**Plasma metabolites in stage 4 breast cancer versus healthy women by LC-MS**

Plasma from women with stage 4 breast cancer, in which the tumour has spread to distant organs, was compared with plasma from women without cancer. Reversed-phase liquid chromatography–time-of-flight mass spectrometry was used to measure circulating small molecules.

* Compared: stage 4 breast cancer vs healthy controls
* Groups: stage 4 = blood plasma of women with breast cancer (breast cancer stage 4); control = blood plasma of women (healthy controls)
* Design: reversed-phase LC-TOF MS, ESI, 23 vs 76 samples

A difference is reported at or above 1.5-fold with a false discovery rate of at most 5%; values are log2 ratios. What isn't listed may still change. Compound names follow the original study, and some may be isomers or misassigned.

Of 92 compounds tested, 5 were higher and 1 lower in “stage 4” than in “control”.

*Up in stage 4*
{"Name": "Bilirubin", "Log2 ratio": "+1.2", "Replicates agreeing": "20/23"}
{"Name": "CAR 18:2", "Log2 ratio": "+0.9", "Replicates agreeing": "22/23"}
{"Name": "S1P", "Log2 ratio": "+0.8", "Replicates agreeing": "22/23"}
{"Name": "CAR 4:0", "Log2 ratio": "+0.8", "Replicates agreeing": "18/21"}
{"Name": "CAR 18:1", "Log2 ratio": "+0.6", "Replicates agreeing": "21/23"}

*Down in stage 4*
{"Name": "Glycerophosphocholine", "Log2 ratio": -1.7, "Replicates agreeing": "20/23"}

Short- and long-chain acylcarnitines (CAR 4:0, 18:1 and 18:2) and sphingosine-1-phosphate were higher in patients, and glycerophosphocholine was about threefold lower. Higher bilirubin may relate to liver involvement or treatment in metastatic disease. These effects cannot be separated from possible differences in age or sample handling between patients and controls.